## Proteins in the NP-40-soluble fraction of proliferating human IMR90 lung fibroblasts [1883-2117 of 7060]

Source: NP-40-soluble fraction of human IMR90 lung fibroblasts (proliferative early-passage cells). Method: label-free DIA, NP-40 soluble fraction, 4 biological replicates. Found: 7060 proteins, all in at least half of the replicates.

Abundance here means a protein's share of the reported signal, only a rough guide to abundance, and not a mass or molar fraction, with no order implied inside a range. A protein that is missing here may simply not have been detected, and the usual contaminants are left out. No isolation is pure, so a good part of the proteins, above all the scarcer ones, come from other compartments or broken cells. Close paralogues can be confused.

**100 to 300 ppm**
* L-aminoadipate-semialdehyde dehydrogenase-phosphopantetheinyl transferase (AASDHPPT) [Q9NRN7]  known location: cytoplasm and cytosol
* Multidrug resistance-associated protein 1 (ABCC1) [P33527]  known location: cell membrane and basolateral cell membrane
* Disintegrin and metalloproteinase domain-containing protein 9 (ADAM9) [Q13443]  known location: cell membrane and secreted
* Gamma-adducin (ADD3) [Q9UEY8]  known location: cytoplasm and cytoskeleton
* Delta-aminolevulinic acid dehydratase (ALAD) [P13716]  known location: cytoplasm and cytosol
* Ankyrin repeat domain-containing protein 46 (ANKRD46) [Q86W74]  known location: membrane
* AP-1 complex subunit mu-1 (AP1M1) [Q9BXS5]  known location: Golgi and cytoplasmic vesicle
* AP-2 complex subunit alpha-1 (AP2A1) [O95782]  known location: cell membrane and membrane
* AP-2 complex subunit mu (AP2M1) [Q96CW1]  known location: cell membrane and membrane
* Methylthioribulose-1-phosphate dehydratase (APIP) [Q96GX9]  known location: cytoplasm
* Rho GDP-dissociation inhibitor 2 (ARHGDIB) [P52566]  known location: cytoplasm and cytosol
* Armadillo repeat-containing X-linked protein 3 (ARMCX3) [Q9UH62]  known location: mitochondrion and cytoplasm
* Arylsulfatase B (ARSB) [P15848]  known location: lysosome and cell surface
* Acid ceramidase (ASAH1) [Q13510]  known location: lysosome and secreted
* Activating signal cointegrator 1 complex subunit 1 (ASCC1) [Q8N9N2]  known location: nucleus
* Asparagine synthetase [glutamine-hydrolyzing] (ASNS) [P08243]
* Sarcoplasmic/endoplasmic reticulum calcium ATPase 2 (ATP2A2) [P16615]  known location: endoplasmic reticulum and sarcoplasmic reticulum membrane
* Ataxin-10 (ATXN10) [Q9UBB4]  known location: cytoplasm and perinuclear region
* Beta-1,4-galactosyltransferase 1 (B4GALT1) [P15291]  known location: Golgi and cell membrane
* Large proline-rich protein BAG6 (BAG6) [P46379]  known location: cytoplasm and cytosol
* Bcl-2-like protein 12 (BCL2L12) [Q9HB09]
* BLOC-1-related complex subunit 5 (BORCS5) [Q969J3]  known location: lysosome
* BRO1 domain-containing protein BROX (BROX) [Q5VW32]  known location: nucleus
* Transcription factor BTF3 homolog 4 (BTF3L4) [Q96K17]
* 18S rRNA (guanine-N(7))-methyltransferase (BUD23) [O43709]  known location: nucleus and nucleoplasm
* UPF0729 protein C18orf32 (C18orf32) [Q8TCD1]  known location: endoplasmic reticulum and lipid droplet
* Nuclear nucleic acid-binding protein C1D (C1D) [Q13901]  known location: nucleus and cytoplasm
* Calcium homeostasis modulator protein 5 (CALHM5) [Q8N5C1]  known location: membrane
* Coiled-coil domain-containing protein 50 (CCDC50) [Q8IVM0]  known location: cytoplasm
* Translation initiation factor eIF2 assembly protein (CDC123) [O75794]  known location: cytoplasm
* Cyclin-dependent kinase 6 (CDK6) [Q00534]  known location: cytoplasm and nucleus
* Charged multivesicular body protein 6 (CHMP6) [Q96FZ7]  known location: endomembrane system and endosome membrane
* Carbohydrate sulfotransferase 14 (CHST14) [Q8NCH0]  known location: Golgi
* Clusterin (CLU) [P10909]  known location: secreted and cytoplasm
* Collagen alpha-1(XX) chain (COL20A1) [Q9P218]  known location: secreted and extracellular space
* Procollagen galactosyltransferase 2 (COLGALT2) [Q8IYK4]  known location: endoplasmic reticulum
* COMM domain-containing protein 5 (COMMD5) [Q9GZQ3]  known location: cytoplasm and nucleus
* Catechol O-methyltransferase (COMT) [P21964]  known location: cytoplasm and cell membrane
* COP9 signalosome complex subunit 7b (COPS7B) [Q9H9Q2]  known location: cytoplasm and nucleus
* Cytochrome c oxidase assembly protein COX20, mitochondrial (COX20) [Q5RI15]  known location: mitochondrion
* Carboxypeptidase D (CPD) [O75976]  known location: cell membrane
* Carnitine O-palmitoyltransferase 1, liver isoform (CPT1A) [P50416]  known location: mitochondrion
* Casein kinase II subunit alpha (CSNK2A1) [P68400]  known location: nucleus
* Procathepsin L (CTSL) [P07711]  known location: lysosome and apical cell membrane
* Cullin-4B (CUL4B) [Q13620]  known location: cytoplasm and nucleus
* Lysosomal membrane ascorbate-dependent ferrireductase CYB561A3 (CYB561A3) [Q8NBI2]  known location: late endosome membrane and lysosome
* ATP-dependent RNA helicase DDX3X (DDX3X) [O00571]  known location: cell membrane and nucleus
* Density-regulated protein (DENR) [O43583]  known location: cytoplasm
* Derlin-2 (DERL2) [Q9GZP9]  known location: endoplasmic reticulum
* DnaJ homolog subfamily C member 5 (DNAJC5) [Q9H3Z4]  known location: cytoplasm and cytosol
* Deoxyribonuclease-2-alpha (DNASE2) [O00115]  known location: lysosome
* DNL-type zinc finger protein (DNLZ) [Q5SXM8]  known location: mitochondrion
* Dynamin-1 (DNM1) [A0A0D9SFE4]
* Aspartyl aminopeptidase (DNPEP) [Q9ULA0]  known location: cytoplasm
* Diphthine methyl ester synthase (DPH5) [Q9H2P9]
* Transmembrane 9 superfamily member (E9PSI1)
* Very long chain fatty acid elongase 6 (ELOVL6) [Q9H5J4]  known location: endoplasmic reticulum
* ER membrane protein complex subunit 10 (EMC10) [Q5UCC4]  known location: endoplasmic reticulum and secreted
* Enolase-phosphatase E1 (ENOPH1) [Q9UHY7]  known location: cytoplasm and nucleus
* Endoplasmic reticulum-Golgi intermediate compartment protein 3 (ERGIC3) [Q9Y282]  known location: endoplasmic reticulum and Golgi
* Enhancer of rudimentary homolog (ERH) [P84090]  known location: nucleus
* Erlin-2 (ERLIN2) [O94905]  known location: endoplasmic reticulum
* Electron transfer flavoprotein-ubiquinone oxidoreductase, mitochondrial (ETFDH) [Q16134]  known location: mitochondrion
* Exosome complex component RRP4 (EXOSC2) [Q13868]  known location: cytoplasm and nucleus
* Exosome complex component MTR3 (EXOSC6) [Q5RKV6]  known location: cytoplasm and nucleus
* Protein FAM210B, mitochondrial (FAM210B) [Q96KR6]  known location: mitochondrion
* Protein FAM98A (FAM98A) [Q8NCA5]
* Prolyl endopeptidase FAP (FAP) [Q12884]  known location: cell surface and cell membrane
* Protein flightless-1 homolog (FLII) [Q13045]  known location: nucleus and cytoplasm
* Flotillin-1 (FLOT1) [O75955]  known location: cell membrane and endosome
* Forkhead box protein K1 (FOXK1) [P85037]  known location: nucleus and cytoplasm
* Ras GTPase-activating protein-binding protein 2 (G3BP2) [Q9UN86]  known location: cytoplasm and stress granule
* Galactose mutarotase (GALM) [Q96C23]  known location: cytoplasm
* Growth arrest-specific protein 6 (GAS6) [Q14393]  known location: secreted
* Glutaryl-CoA dehydrogenase, mitochondrial (GCDH) [Q92947]  known location: mitochondrion
* Glutamate--cysteine ligase regulatory subunit (GCLM) [P48507]
* Beta-galactosidase (GLB1) [P16278]  known location: lysosome and cytoplasm
* Glycosylated lysosomal membrane protein (GLMP) [Q8WWB7]  known location: lysosome
* Glutaminase kidney isoform, mitochondrial (GLS) [O94925]  known location: mitochondrion and cytoplasm
* Glycosyltransferase 8 domain-containing protein 1 (GLT8D1) [Q68CQ7]  known location: membrane
* Glycolipid transfer protein (GLTP) [Q9NZD2]  known location: cytoplasm
* Glutamine synthetase (GLUL) [P15104]  known location: cytoplasm and cytosol
* Mannose-1-phosphate guanylyltransferase catalytic subunit beta (GMPPB) [Q9Y5P6]  known location: cytoplasm
* Guanine nucleotide-binding protein subunit alpha-13 (GNA13) [Q14344]  known location: cell membrane and melanosome
* Golgi reassembly-stacking protein 1 (GORASP1) [Q9BQQ3]  known location: Golgi and endoplasmic reticulum
* Golgi SNAP receptor complex member 1 (GOSR1) [O95249]  known location: Golgi
* Gasdermin-E (GSDME) [O60443]  known location: cell membrane and cytoplasm
* Transcription initiation factor IIA subunit 1 (GTF2A1) [P52655]  known location: nucleus
* GTP-binding protein 10 (GTPBP10) [A4D1E9]  known location: nucleus and nucleolus
* Histone H1.5 (H1-5) [P16401]  known location: nucleus and chromosome
* Hydroxyacylglutathione hydrolase, mitochondrial (HAGH) [Q16775]  known location: mitochondrion and cytoplasm
* Histidine--tRNA ligase, mitochondrial (HARS2) [P49590]  known location: mitochondrion
* Hepatoma-derived growth factor (HDGF) [P51858]  known location: nucleus and cytoplasm
* Hydroxysteroid dehydrogenase-like protein 2 (HSDL2) [Q6YN16]  known location: peroxisome and mitochondrion
* Hsp70-binding protein 1 (HSPBP1) [Q9NZL4]
* Isoamyl acetate-hydrolyzing esterase 1 homolog (IAH1) [Q2TAA2]
* Isoleucine--tRNA ligase, mitochondrial (IARS2) [Q9NSE4]  known location: mitochondrion
* Intraflagellar transport protein 25 homolog (IFT25) [Q9Y547]  known location: cell projection and cilium
* Inverted formin-2 (INF2) [Q27J81]  known location: cytoplasm and perinuclear region
* Integrin alpha-1 (ITGA1) [P56199]  known location: membrane
* ER lumen protein-retaining receptor 3 (KDELR3) [O43731]  known location: endoplasmic reticulum and Golgi
* Alpha-ketoglutarate dehydrogenase component 4 (KGD4) [P82909]  known location: mitochondrion
* KIF-binding protein (KIFBP) [Q96EK5]  known location: cytoplasm and cytoskeleton
* Importin subunit alpha-5 (KPNA1) [P52294]  known location: cytoplasm and nucleus
* Endoribonuclease LACTB2 (LACTB2) [Q53H82]  known location: mitochondrion
* LIM domain and actin-binding protein 1 (LIMA1) [Q9UHB6]  known location: cytoplasm and cell junction
* LIM and senescent cell antigen-like-containing domain protein 1 (LIMS1) [P48059]  known location: cell junction and focal adhesion
* Leiomodin-1 (LMOD1) [P29536]  known location: cytoplasm and myofibril
* Endoplasmic reticulum junction formation protein lunapark (LNPK) [Q9C0E8]  known location: endoplasmic reticulum
* Low-density lipoprotein receptor-related protein 10 (LRP10) [Q7Z4F1]  known location: membrane and coated pit
* Alpha-2-macroglobulin receptor-associated protein (LRPAP1) [P30533]  known location: rough endoplasmic reticulum lumen and endoplasmic reticulum
* Limbic system-associated membrane protein (LSAMP) [Q13449]  known location: cell membrane
* Complex III assembly factor LYRM7 (LYRM7) [Q5U5X0]  known location: mitochondrion
* Mitochondrial assembly of ribosomal large subunit protein 1 (MALSU1) [Q96EH3]  known location: mitochondrion
* Dual specificity mitogen-activated protein kinase kinase 3 (MAP2K3) [P46734]
* Methionine--tRNA ligase, cytoplasmic (MARS1) [P56192]  known location: cytoplasm and cytosol
* MTOR-associated protein MEAK7 (MEAK7) [Q6P9B6]  known location: membrane and cytoplasm
* Mitochondrial intermediate peptidase (MIPEP) [Q99797]  known location: mitochondrion
* MOB kinase activator 3A (MOB3A) [Q96BX8]
* Molybdopterin synthase catalytic subunit (MOCS2) [O96007]  known location: cytoplasm and cytosol
* Methylthioribose-1-phosphate isomerase (MRI1) [Q9BV20]  known location: nucleus and cytoplasm
* Large ribosomal subunit protein uL15m (MRPL15) [Q9P015]  known location: mitochondrion
* Large ribosomal subunit protein bL20m (MRPL20) [Q9BYC9]  known location: mitochondrion
* Large ribosomal subunit protein uL3m (MRPL3) [P09001]  known location: mitochondrion
* Large ribosomal subunit protein mL37 (MRPL37) [Q9BZE1]  known location: mitochondrion
* Large ribosomal subunit protein mL53 (MRPL53) [Q96EL3]  known location: mitochondrion
* Large ribosomal subunit protein mL66 (MRPS18A) [Q9NVS2]  known location: mitochondrion
* Small ribosomal subunit protein mS34 (MRPS34) [P82930]  known location: mitochondrion
* mRNA turnover protein 4 homolog (MRTO4) [Q9UKD2]  known location: nucleus and nucleolus
* Mitochondrial peptide methionine sulfoxide reductase (MSRA) [Q9UJ68]  known location: mitochondrion and cytoplasm
* Methionine-R-sulfoxide reductase B3 (MSRB3) [Q8IXL7]  known location: endoplasmic reticulum and mitochondrion
* NADH-ubiquinone oxidoreductase chain 5 (MT-ND5) [P03915]  known location: mitochondrion
* Matrix-remodeling-associated protein 7 (MXRA7) [P84157]  known location: membrane
* N-alpha-acetyltransferase 25, NatB auxiliary subunit (NAA25) [Q14CX7]  known location: cytoplasm
* NEDD8-activating enzyme E1 regulatory subunit (NAE1) [Q13564]  known location: cell membrane
* Nuclear autoantigenic sperm protein (NASP) [P49321]  known location: cytoplasm and nucleus
* NADH dehydrogenase [ubiquinone] 1 alpha subcomplex subunit 10, mitochondrial (NDUFA10) [O95299]  known location: mitochondrion
* NADH dehydrogenase [ubiquinone] 1 alpha subcomplex subunit 2 (NDUFA2) [O43678]  known location: mitochondrion
* NADH dehydrogenase [ubiquinone] 1 alpha subcomplex subunit 3 (NDUFA3) [O95167]  known location: mitochondrion
* NADH dehydrogenase [ubiquinone] 1 alpha subcomplex assembly factor 2 (NDUFAF2) [Q8N183]  known location: mitochondrion
* Nuclear transcription factor Y subunit beta (NFYB) [P25208]  known location: nucleus
* Nuclear transcription factor Y subunit gamma (NFYC) [Q13952]  known location: nucleus
* NHL repeat-containing protein 2 (NHLRC2) [Q8NBF2]  known location: cytoplasm and cytosol
* H/ACA ribonucleoprotein complex subunit 3 (NOP10) [Q9NPE3]  known location: nucleus and nucleolus
* Nuclear protein localization protein 4 homolog (NPLOC4) [Q8TAT6]  known location: cytoplasm and cytosol
* Non-structural maintenance of chromosomes element 1 homolog (NSMCE1) [Q8WV22]  known location: nucleus and chromosome
* 5'(3')-deoxyribonucleotidase, cytosolic type (NT5C) [Q8TCD5]  known location: cytoplasm
* NudC domain-containing protein 1 (NUDCD1) [Q96RS6]  known location: cytoplasm and nucleus
* U8 snoRNA-decapping enzyme (NUDT16) [Q96DE0]  known location: nucleus and nucleoplasm
* Nucleoredoxin (NXN) [Q6DKJ4]  known location: cytoplasm and cytosol
* 2-oxoglutarate dehydrogenase complex component E1 (OGDH) [Q02218]  known location: mitochondrion and nucleus
* Optineurin (OPTN) [Q96CV9]  known location: cytoplasm and perinuclear region
* Succinyl-CoA:3-ketoacid coenzyme A transferase 1, mitochondrial (OXCT1) [P55809]  known location: mitochondrion
* Prolyl 3-hydroxylase 3 (P3H3) [Q8IVL6]  known location: endoplasmic reticulum
* Polyadenylate-binding protein-interacting protein 1 (PAIP1) [Q9H074]  known location: cytoplasm
* ATP-dependent 6-phosphofructokinase, liver type (PFKL) [P17858]  known location: cytoplasm
* Phosphorylated adapter RNA export protein (PHAX) [Q9H814]  known location: nucleus and nucleoplasm
* Plectin (PLEC) [Q15149]  known location: cytoplasm and cytoskeleton
* Pleckstrin homology domain-containing family F member 2 (PLEKHF2) [Q9H8W4]  known location: early endosome membrane and endoplasmic reticulum
* Plexin-B2 (PLXNB2) [O15031]  known location: cell membrane
* Protein O-glucosyltransferase 1 (POGLUT1) [Q8NBL1]  known location: endoplasmic reticulum
* DNA-directed RNA polymerases I and III subunit RPAC2 (POLR1D) [P0DPB6]  known location: nucleus and nucleolus
* DNA-directed RNA polymerase II subunit RPB7 (POLR2G) [P62487]  known location: nucleus
* Peptidyl-prolyl cis-trans isomerase-like 4 (PPIL4) [Q8WUA2]  known location: nucleus
* Palmitoyl-protein thioesterase 1 (PPT1) [P50897]  known location: lysosome and secreted
* 26S proteasome non-ATPase regulatory subunit 10 (PSMD10) [O75832]  known location: cytoplasm and nucleus
* Prostaglandin E synthase 2 (PTGES2) [Q9H7Z7]  known location: Golgi and cytoplasm
* Pentraxin-related protein PTX3 (PTX3) [P26022]  known location: secreted
* Peroxidasin homolog (PXDN) [Q92626]  known location: secreted and extracellular space
* Ras-related protein Rab-12 (RAB12) [A0A3B3ITT1]
* Rab GTPase-binding effector protein 2 (RABEP2) [Q9H5N1]  known location: cytoplasm and early endosome
* Geranylgeranyl transferase type-2 subunit alpha (RABGGTA) [Q92696]
* Ras-related C3 botulinum toxin substrate 3 (RAC3) [P60763]  known location: cytoplasm and endomembrane system
* RNA-binding protein 42 (RBM42) [Q9BTD8]  known location: nucleus and cytoplasm
* E3 ubiquitin-protein ligase RNF185 (RNF185) [Q96GF1]  known location: mitochondrion and endoplasmic reticulum
* E3 ubiquitin-protein ligase RNF220 (RNF220) [Q5VTB9]  known location: cytoplasm and nucleus
* Large ribosomal subunit protein eL14 (RPL14) [P50914]  known location: cytoplasm
* Large ribosomal subunit protein eL19 (RPL19) [P84098]  known location: cytoplasm
* Large ribosomal subunit protein eL29 (RPL29) [P47914]  known location: cytoplasm
* Large ribosomal subunit protein eL33 (RPL35A) [P18077]  known location: cytoplasm
* Ribosomal protein eL42-like (RPL36AL) [Q969Q0]  known location: cytoplasm
* Large ribosomal subunit protein uL2 (RPL8) [P62917]  known location: cytoplasm
* Ribonuclease P protein subunit p25-like protein (RPP25L) [Q8N5L8]  known location: nucleus
* Small ribosomal subunit protein eS28 (RPS28) [P62857]  known location: cytoplasm and cytosol
* Ribosomal protein S6 kinase alpha-3 (RPS6KA3) [P51812]  known location: nucleus and cytoplasm
* Saccharopine dehydrogenase-like oxidoreductase (SCCPDH) [Q8NBX0]
* Methanethiol oxidase (SELENBP1) [Q13228]  known location: nucleus and cytoplasm
* Ethanolaminephosphotransferase 1 (SELENOI) [Q9C0D9]  known location: endoplasmic reticulum
* Vesicle transport protein SFT2C (SFT2D3) [Q587I9]  known location: membrane
* Natural resistance-associated macrophage protein 2 (SLC11A2) [P49281]  known location: early endosome membrane and apical cell membrane
* SLC35A4 upstream open reading frame protein (SLC35A4) [L0R6Q1]  known location: mitochondrion
* Glucose-6-phosphate exchanger SLC37A4 (SLC37A4) [O43826]  known location: endoplasmic reticulum
* Sodium-coupled neutral amino acid transporter 7 (SLC38A7) [Q9NVC3]  known location: lysosome and cell projection
* Cationic amino acid transporter 2 (SLC7A2) [P52569]  known location: cell membrane
* Stromal membrane-associated protein 2 (SMAP2) [Q8WU79]  known location: cytoplasm
* Beta-2-syntrophin (SNTB2) [Q13425]  known location: membrane and cytoplasmic vesicle
* Spartin (SPART) [Q8N0X7]  known location: cytoplasm and midbody
* Sulfide:quinone oxidoreductase, mitochondrial (SQOR) [Q9Y6N5]  known location: mitochondrion
* Steroid receptor RNA activator 1 (SRA1) [Q9HD15]  known location: nucleus and cytoplasm
* RNA polymerase II subunit A C-terminal domain phosphatase SSU72 (SSU72) [Q9NP77]  known location: nucleus and cytoplasm
* Signal transducing adapter molecule 1 (STAM) [Q92783]  known location: cytoplasm and early endosome membrane
* STAM-binding protein (STAMBP) [O95630]  known location: nucleus and membrane
* Striatin-4 (STRN4) [Q9NRL3]  known location: cytoplasm
* Transcription elongation factor A protein 1 (TCEA1) [P23193]  known location: nucleus
* Alpha-globin transcription factor CP2 (TFCP2) [Q12800]  known location: nucleus
* Nucleolysin TIAR (TIAL1) [Q01085]  known location: nucleus and cytoplasm
* Protein lifeguard 3 (TMBIM1) [Q969X1]  known location: membrane and lysosome
* Transmembrane emp24 domain-containing protein 1 (TMED1) [Q13445]  known location: cell membrane and endoplasmic reticulum
* Putative divalent cation/proton antiporter TMEM165 (TMEM165) [Q9HC07]  known location: Golgi
* Transmembrane protein 192 (TMEM192) [Q8IY95]  known location: lysosome and late endosome
* Transmembrane protein 205 (TMEM205) [Q6UW68]  known location: membrane
* Transmembrane protein 230 (TMEM230) [Q96A57]  known location: membrane and Golgi
* Transmembrane protein 41B (TMEM41B) [Q5BJD5]  known location: endoplasmic reticulum and endomembrane system
* Transmembrane protein 50A (TMEM50A) [O95807]  known location: membrane
* Protein disulfide-isomerase TMX3 (TMX3) [Q96JJ7]  known location: endoplasmic reticulum
* Mitochondrial import receptor subunit TOM22 homolog (TOMM22) [Q9NS69]  known location: mitochondrion
* Torsin-1B (TOR1B) [O14657]  known location: endoplasmic reticulum and nucleus
* Nucleoprotein TPR (TPR) [P12270]  known location: nucleus and nuclear pore complex
* Trafficking protein particle complex subunit 4 (TRAPPC4) [Q9Y296]  known location: postsynaptic cell membrane and Golgi
* E3 ubiquitin-protein ligase TRIM11 (TRIM11) [Q96F44]  known location: cytoplasm and nucleus
* Tubulin--tyrosine ligase-like protein 12 (TTLL12) [Q14166]  known location: cytoplasm and midbody
* Alpha-taxilin (TXLNA) [P40222]
* Ubiquitin-like domain-containing CTD phosphatase 1 (UBLCP1) [Q8WVY7]  known location: nucleus
* UBX domain-containing protein 4 (UBXN4) [Q92575]  known location: endoplasmic reticulum and nucleus
* Ubiquitin carboxyl-terminal hydrolase isozyme L5 (UCHL5) [Q9Y5K5]  known location: cytoplasm and nucleus
* Ubiquinol-cytochrome c reductase complex assembly factor 2 (UQCC2) [Q9BRT2]  known location: mitochondrion
* Ubiquitin carboxyl-terminal hydrolase 7 (USP7) [Q93009]  known location: nucleus and cytoplasm
* Vesicle-associated membrane protein 3 (VAMP3) [Q15836]  known location: early endosome membrane and recycling endosome membrane
* Vesicle-associated membrane protein 5 (VAMP5) [O95183]  known location: cell membrane and endomembrane system
* Vacuolar protein-sorting-associated protein 25 (VPS25) [Q9BRG1]  known location: cytoplasm and endosome membrane
* Vacuolar protein sorting-associated protein 4B (VPS4B) [O75351]  known location: late endosome membrane
* Protein Wnt-5a (WNT5A) [P41221]  known location: secreted and extracellular space
* Transcriptional coactivator YAP1 (YAP1) [P46937]  known location: cytoplasm and nucleus
* Y-box-binding protein 1 (YBX1) [P67809]  known location: cytoplasm and nucleus
* Zinc finger CCCH domain-containing protein 15 (ZC3H15) [Q8WU90]  known location: cytoplasm and nucleus